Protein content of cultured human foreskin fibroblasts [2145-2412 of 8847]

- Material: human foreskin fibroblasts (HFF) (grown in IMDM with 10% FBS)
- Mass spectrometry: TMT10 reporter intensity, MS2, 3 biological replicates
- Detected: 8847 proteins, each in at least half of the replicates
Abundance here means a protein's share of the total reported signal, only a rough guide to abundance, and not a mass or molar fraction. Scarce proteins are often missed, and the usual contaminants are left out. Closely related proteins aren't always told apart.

NAD-dependent malic enzyme, mitochondrial (ME2): 0.012%; Pre-rRNA-processing protein TSR1 homolog (TSR1): 0.012%; Endoplasmic reticulum junction formation protein lunapark (LNPK): 0.012%; 26S proteasome non-ATPase regulatory subunit 14 (PSMD14): 0.012%; cGMP-dependent protein kinase 1 (PRKG1): 0.012%; U2 small nuclear ribonucleoprotein A' (SNRPA1): 0.012%; von Willebrand factor A domain-containing protein 8 (VWA8): 0.012%; Ubiquitin domain-containing protein UBFD1 (UBFD1): 0.012%; Nucleolar protein 10 (NOL10): 0.012%; 3'(2'),5'-bisphosphate nucleotidase 1 (BPNT1): 0.012%; Transmembrane 9 superfamily member 2 (TM9SF2): 0.012%; Transcription intermediary factor 1-alpha (TRIM24): 0.012%; Guanine nucleotide exchange factor VAV2 (VAV2): 0.012%; V-type proton ATPase 116 kDa subunit a 1 (ATP6V0A1): 0.012%; 26S proteasome non-ATPase regulatory subunit 7 (PSMD7): 0.012%; Stromelysin-1 (MMP3): 0.012%; Protein pelota homolog (PELO): 0.012%; Syntaxin-12 (STX12): 0.012%; Histone H2A type 3 (H2AC25/H2AC7/H2AC4): 0.012%; NFU1 iron-sulfur cluster scaffold homolog, mitochondrial (NFU1): 0.012%; Superoxide dismutase [Cu-Zn] (SOD1): 0.012%.
Large ribosomal subunit protein eL31 (RPL31): 0.012%; Reticulocalbin-2 (RCN2): 0.012%; TBC1 domain family member 5 (TBC1D5): 0.012%; Ubiquitin carboxyl-terminal hydrolase 48 (USP48): 0.012%; Protein LTV1 homolog (LTV1): 0.012%; Protein virilizer homolog (VIRMA): 0.012%; Dual specificity mitogen-activated protein kinase kinase 2 (MAP2K2): 0.012%; Protein XRP2 (RP2): 0.012%; Matrix-remodeling-associated protein 5 (MXRA5): 0.012%; Ribonucleases P/MRP protein subunit POP1 (POP1): 0.012%; Gamma-soluble NSF attachment protein (NAPG): 0.012%; Calcineurin B homologous protein 1 (CHP1): 0.012%; Triokinase/FMN cyclase (TKFC): 0.012%; Phosphopantothenate--cysteine ligase (PPCS): 0.012%; Retinoid-inducible serine carboxypeptidase (SCPEP1): 0.012%; Transmembrane protein 263 (TMEM263): 0.012%; Oxaloacetate tautomerase FAHD1, mitochondrial (FAHD1): 0.012%; Putative lipid scramblase CLPTM1 (CLPTM1): 0.012%; Thioredoxin domain-containing protein 9 (TXNDC9): 0.012%; Signal peptidase complex subunit 2 (SPCS2): 0.012%; Extracellular matrix organizing protein FRAS1 (FRAS1): 0.012%.
Luc7-like protein 3 (LUC7L3): 0.012%; Small ribosomal subunit protein mS27 (MRPS27): 0.012%; Syntaxin-18 (STX18): 0.012%; Leukocyte elastase inhibitor (SERPINB1): 0.012%; Immunoglobulin-binding protein 1 (IGBP1): 0.012%; Kynurenine--oxoglutarate transaminase 3 (KYAT3): 0.012%; Actin-binding protein WASF2 (WASF2): 0.012%; Eukaryotic translation initiation factor 3 subunit K (EIF3K): 0.012%; Dickkopf-related protein 1 (DKK1): 0.012%; PRA1 family protein 3 (ARL6IP5): 0.012%; Transcription factor 20 (TCF20): 0.012%; DCN1-like protein 1 (DCUN1D1): 0.012%; MAX gene-associated protein (MGA): 0.012%; PHD finger protein 6 (PHF6): 0.012%; Alpha-(1,6)-fucosyltransferase (FUT8): 0.012%; NEDD8-conjugating enzyme Ubc12 (UBE2M): 0.012%; RNA polymerase II subunit A C-terminal domain phosphatase (CTDP1): 0.012%; Membrane-associated progesterone receptor component 1 (PGRMC1): 0.012%; Large ribosomal subunit protein eL22 (RPL22): 0.012%; Histone-lysine N-methyltransferase EHMT2 (EHMT2): 0.012%; Rho guanine nucleotide exchange factor 10 (ARHGEF10): 0.012%.
SHC-transforming protein 1 (SHC1): 0.012%; Superoxide dismutase [Mn], mitochondrial (SOD2): 0.012%; Mitogen-activated protein kinase 3 (MAPK3): 0.011%; Signal transducer and activator of transcription 2 (STAT2): 0.011%; Fanconi anemia group I protein (FANCI): 0.011%; Neurofibromin (NF1): 0.011%; Thymosin beta-4 (TMSB4X): 0.011%; Protein transport protein Sec23B (SEC23B): 0.011%; Mitochondrial carrier homolog 1 (MTCH1): 0.011%; Cleavage and polyadenylation specificity factor subunit 6 (CPSF6): 0.011%; KH domain-containing RNA-binding protein QKI (QKI): 0.011%; Actin-like protein 6A (ACTL6A): 0.011%; Chromobox protein homolog 1 (CBX1): 0.011%; Cleavage and polyadenylation specificity factor subunit 7 (CPSF7): 0.011%; Golgi-associated plant pathogenesis-related protein 1 (GLIPR2): 0.011%; Pyrroline-5-carboxylate reductase 2 (PYCR2): 0.011%; pre-mRNA 3' end processing protein WDR33 (WDR33): 0.011%; Protein PRRC1 (PRRC1): 0.011%; 6-phosphogluconolactonase (PGLS): 0.011%; Histone acetyltransferase p300 (EP300): 0.011%; Tyrosine-protein phosphatase non-receptor type 14 (PTPN14): 0.011%.
Programmed cell death protein 10 (PDCD10): 0.011%; Conserved oligomeric Golgi complex subunit 5 (COG5): 0.011%; Sodium/hydrogen exchanger 1 (SLC9A1): 0.011%; ADP-sugar pyrophosphatase (NUDT5): 0.011%; Torsin-1A-interacting protein 2 (TOR1AIP2): 0.011%; Adenosine deaminase (ADA): 0.011%; Syndetin (VPS50): 0.011%; Diphosphomevalonate decarboxylase (MVD): 0.011%; Fragile X messenger ribonucleoprotein 1 (FMR1): 0.011%; Regulator of chromosome condensation (RCC1): 0.011%; Centrosomal protein of 131 kDa (CEP131): 0.011%; Ribosomal protein S6 kinase alpha-3 (RPS6KA3): 0.011%; Cofactor required for Sp1 transcriptional activation subunit 6 (A0A1W2PRB8): 0.011%; Deoxycytidine kinase (DCK): 0.011%; Replication factor C subunit 5 (RFC5): 0.011%; Small ribosomal subunit protein uS5m (MRPS5): 0.011%; Protein PALS2 (PALS2): 0.011%; Heme-binding protein 2 (HEBP2): 0.011%; Peptidyl-prolyl cis-trans isomerase-like 1 (PPIL1): 0.011%; 3-hydroxyisobutyryl-CoA hydrolase, mitochondrial (HIBCH): 0.011%; Argininosuccinate lyase (ASL): 0.011%.
Syntaxin-7 (STX7): 0.011%; WD repeat and FYVE domain-containing protein 1 (WDFY1): 0.011%; Pyrroline-5-carboxylate reductase 1, mitochondrial (PYCR1): 0.011%; Signal transducing adapter molecule 2 (STAM2): 0.011%; Zinc finger MYM-type protein 4 (ZMYM4): 0.011%; Malignant T-cell-amplified sequence 1 (MCTS1): 0.011%; RAC-alpha serine/threonine-protein kinase (AKT1): 0.011%; Scaffold attachment factor B2 (SAFB2): 0.011%; Protein mago nashi homolog (MAGOH): 0.011%; Ribosome biogenesis protein BRX1 homolog (BRIX1): 0.011%; Superkiller complex protein 8 (SKIC8): 0.011%; Tubulin-specific chaperone E (TBCE): 0.011%; Proline-, glutamic acid- and leucine-rich protein 1 (PELP1): 0.011%; Methyl-CpG-binding protein 2 (MECP2): 0.011%; Conserved oligomeric Golgi complex subunit 7 (COG7): 0.011%; Protein Shroom2 (SHROOM2): 0.011%; 1-phosphatidylinositol 4,5-bisphosphate phosphodiesterase beta-4 (PLCB4): 0.011%; Cytochrome b-c1 complex subunit Rieske, mitochondrial (UQCRFS1/UQCRFS1P1): 0.011%; Acidic leucine-rich nuclear phosphoprotein 32 family member B (ANP32B): 0.011%; DNA mismatch repair protein Msh3 (MSH3): 0.011%; Disks large-associated protein 4 (DLGAP4): 0.011%.
NADH dehydrogenase [ubiquinone] 1 alpha subcomplex subunit 9, mitochondrial (NDUFA9): 0.011%; Cell surface glycoprotein MUC18 (MCAM): 0.011%; Adapter SH3BGRL (SH3BGRL): 0.011%; AT-rich interactive domain-containing protein 2 (ARID2): 0.011%; Splicing factor 3A subunit 2 (SF3A2): 0.011%; Phosphatidylinositol-3,5-bisphosphate 3-phosphatase MTMR6 (MTMR6): 0.011%; Cysteine-rich protein 2 (CRIP2): 0.011%; ESF1 homolog (ESF1): 0.011%; Cytosolic purine 5'-nucleotidase (NT5C2): 0.011%; Inositol hexakisphosphate and diphosphoinositol-pentakisphosphate kinase 2 (PPIP5K2): 0.011%; DNA polymerase alpha catalytic subunit (POLA1): 0.011%; Serine/threonine-protein kinase 24 (STK24): 0.011%; Epoxide hydrolase 1 (EPHX1): 0.011%; Transmembrane emp24 domain-containing protein 7 (TMED7): 0.011%; Gephyrin (GPHN): 0.011%; Motile sperm domain-containing protein 2 (MOSPD2): 0.011%; WD40 repeat-containing protein SMU1 (SMU1): 0.011%; Kinesin-like protein KIF13A (KIF13A): 0.011%; Endoplasmic reticulum lectin 1 (ERLEC1): 0.011%; Formin-binding protein 1-like (FNBP1L): 0.011%; Short/branched chain specific acyl-CoA dehydrogenase, mitochondrial (ACADSB): 0.011%.
Surfeit locus protein 6 (SURF6): 0.011%; Emerin (EMD): 0.011%; Coiled-coil domain-containing protein 71L (CCDC71L): 0.011%; Ribosome biogenesis protein WDR12 (WDR12): 0.011%; Rho guanine nucleotide exchange factor 40 (ARHGEF40): 0.011%; RNA polymerase-associated protein RTF1 homolog (RTF1): 0.011%; Eukaryotic translation initiation factor 2D (EIF2D): 0.011%; Bromodomain adjacent to zinc finger domain protein 1A (BAZ1A): 0.011%; Set1/Ash2 histone methyltransferase complex subunit ASH2 (ASH2L): 0.011%; Small acidic protein (SMAP): 0.011%; Chloride channel CLIC-like protein 1 (CLCC1): 0.011%; Branched-chain-amino-acid aminotransferase, cytosolic (BCAT1): 0.011%; Phosphoinositide 3-kinase regulatory subunit 4 (PIK3R4): 0.011%; Zinc finger CCCH domain-containing protein 13 (ZC3H13): 0.011%; Dehydrogenase/reductase SDR family member 6 (BDH2): 0.011%; Origin recognition complex subunit 2 (ORC2): 0.011%; Eukaryotic translation initiation factor 1A, X-chromosomal (EIF1AX): 0.011%; Tubulin-specific chaperone A (TBCA): 0.011%; Protein-lysine 6-oxidase (LOX): 0.011%; Aminoacyl tRNA synthase complex-interacting multifunctional protein 2 (AIMP2): 0.011%; Transmembrane glycoprotein NMB (GPNMB): 0.011%.
Phospholipid hydroperoxide glutathione peroxidase GPX4 (GPX4): 0.011%; Membrane-associated guanylate kinase, WW and PDZ domain-containing protein 1 (MAGI1): 0.011%; CCA tRNA nucleotidyltransferase 1, mitochondrial (TRNT1): 0.011%; Angio-associated migratory cell protein (AAMP): 0.011%; Beta-mannosidase (MANBA): 0.011%; Delta(14)-sterol reductase LBR (LBR): 0.011%; General transcription factor IIF subunit 1 (GTF2F1): 0.011%; Nuclear ubiquitous casein and cyclin-dependent kinase substrate 1 (NUCKS1): 0.011%; Deoxynucleoside triphosphate triphosphohydrolase SAMHD1 (SAMHD1): 0.011%; Sorting nexin-4 (SNX4): 0.011%; Rab GTPase-binding effector protein 2 (RABEP2): 0.011%; Active breakpoint cluster region-related protein (ABR): 0.011%; Medium-chain specific acyl-CoA dehydrogenase, mitochondrial (ACADM): 0.011%; DnaJ homolog subfamily C member 2 (DNAJC2): 0.011%; AT-rich interactive domain-containing protein 3B (ARID3B): 0.011%; Choline transporter-like protein 2 (SLC44A2): 0.011%; Msx2-interacting protein (SPEN): 0.011%; Kinesin-like protein KIF20A (KIF20A): 0.011%; Leucine--tRNA ligase, mitochondrial (LARS2): 0.011%; Zinc finger protein ZPR1 (ZPR1): 0.011%; PRA1 family protein 2 (PRAF2): 0.011%.
SWI/SNF-related matrix-associated actin-dependent regulator of chromatin subfamily A containing DEAD/H box 1 (SMARCAD1): 0.011%; Dynamin-binding protein (DNMBP): 0.011%; Ubiquitin carboxyl-terminal hydrolase 28 (USP28): 0.011%; UDP-glucose:glycoprotein glucosyltransferase 2 (UGGT2): 0.011%; TBC1 domain family member 2B (TBC1D2B): 0.011%; DENN domain-containing protein 4C (DENND4C): 0.011%; Glutamate--cysteine ligase regulatory subunit (GCLM): 0.011%; Melanoma inhibitory activity protein 2 (MIA2): 0.011%; NAD(P)H-hydrate epimerase (NAXE): 0.011%; Acetyl-coenzyme A synthetase, cytoplasmic (ACSS2): 0.011%; Glycerol-3-phosphate phosphatase (PGP): 0.011%; N-acetylgalactosaminyltransferase 7 (GALNT7): 0.011%; 4'-phosphopantetheine phosphatase (PANK4): 0.011%; Bifunctional methylenetetrahydrofolate dehydrogenase/cyclohydrolase, mitochondrial (MTHFD2): 0.011%; UPF0415 protein C7orf25 (C7orf25): 0.011%; Splicing factor U2AF 35 kDa subunit (U2AF1): 0.011%; Sodium bicarbonate cotransporter 3 (SLC4A7): 0.011%; Ribonuclease P protein subunit p38 (RPP38): 0.011%; Large ribosomal subunit protein bL19m (MRPL19): 0.011%; Transcriptional repressor p66-alpha (GATAD2A): 0.011%; DBIRD complex subunit ZNF326 (ZNF326): 0.011%.
Vesicle transport through interaction with t-SNAREs homolog 1B (VTI1B): 0.011%; SRSF protein kinase 1 (SRPK1): 0.011%; Adapter molecule crk (CRK): 0.011%; Sideroflexin-3 (SFXN3): 0.011%; Ubiquitin-conjugating enzyme E2 K (UBE2K): 0.011%; Probable ATP-dependent RNA helicase DHX37 (DHX37): 0.011%; Nuclear factor NF-kappa-B p105 subunit (NFKB1): 0.011%; SR-related and CTD-associated factor 8 (SCAF8): 0.011%; m7GpppX diphosphatase (DCPS): 0.011%; FERM domain-containing protein 6 (FRMD6): 0.011%; TAR DNA-binding protein 43 (TARDBP): 0.011%; 5'-nucleotidase domain-containing protein 2 (NT5DC2): 0.011%; GDP-fucose protein O-fucosyltransferase 2 (POFUT2): 0.011%; RNA-binding protein 12 (RBM12): 0.011%; Protein O-glucosyltransferase 2 (POGLUT2): 0.011%; Integrator complex subunit 3 (INTS3): 0.011%; Ubiquitin carboxyl-terminal hydrolase 39 (USP39): 0.011%; Procathepsin L (CTSL): 0.011%; Coiled-coil and C2 domain-containing protein 1B (CC2D1B): 0.011%; B-cell receptor-associated protein 29 (BCAP29): 0.011%; Echinoderm microtubule-associated protein-like 3 (EML3): 0.011%.
Aspartate--tRNA ligase, mitochondrial (DARS2): 0.011%; Zinc finger MYM-type protein 2 (ZMYM2): 0.011%; Endoplasmic reticulum aminopeptidase 1 (ERAP1): 0.011%; Rho GTPase-activating protein 21 (ARHGAP21): 0.011%; Cytochrome c oxidase subunit NDUFA4 (NDUFA4): 0.011%; Transcriptional coactivator YAP1 (YAP1): 0.011%; Nuclear transport factor 2 (NUTF2): 0.011%; RAF proto-oncogene serine/threonine-protein kinase (RAF1): 0.011%; Isopentenyl-diphosphate Delta-isomerase 1 (IDI1): 0.011%; Fructose-2,6-bisphosphatase TIGAR (TIGAR): 0.011%; Rab proteins geranylgeranyltransferase component A 1 (CHM): 0.011%; S-adenosylhomocysteine hydrolase-like protein 1 (AHCYL1): 0.011%; Tuftelin-interacting protein 11 (TFIP11): 0.011%; Intracellular hyaluronan-binding protein 4 (HABP4): 0.011%; WD repeat-containing protein 26 (WDR26): 0.011%; Exportin-4 (XPO4): 0.011%; Cold-inducible RNA-binding protein (CIRBP): 0.011%; Protein RER1 (RER1): 0.011%; Proteasome subunit beta type-6 (PSMB6): 0.011%; Translin (TSN): 0.011%; Nucleosome assembly protein 1-like 4 (NAP1L4): 0.011%.
SAM and SH3 domain-containing protein 1 (SASH1): 0.011%; Beta-catenin-like protein 1 (CTNNBL1): 0.011%; E3 ubiquitin-protein ligase MYCBP2 (MYCBP2): 0.011%; 2',5'-phosphodiesterase 12 (PDE12): 0.011%; Crooked neck-like protein 1 (CRNKL1): 0.011%; Zinc finger CCHC domain-containing protein 8 (ZCCHC8): 0.011%; Nucleolar complex protein 3 homolog (NOC3L): 0.011%; Huntingtin-interacting protein 1-related protein (HIP1R): 0.011%; Soluble calcium-activated nucleotidase 1 (CANT1): 0.011%; Ubiquitin-like protein NEDD8 (NEDD8): 0.011%; Asparaginyl-tRNA synthetase (NARS2): 0.011%; RWD domain-containing protein 1 (RWDD1): 0.011%; Cohesin subunit SA-2 (STAG2): 0.011%; Activity-dependent neuroprotector homeobox protein (ADNP): 0.011%; Nesprin-3 (SYNE3): 0.011%; Anaphase-promoting complex subunit 1 (ANAPC1): 0.011%.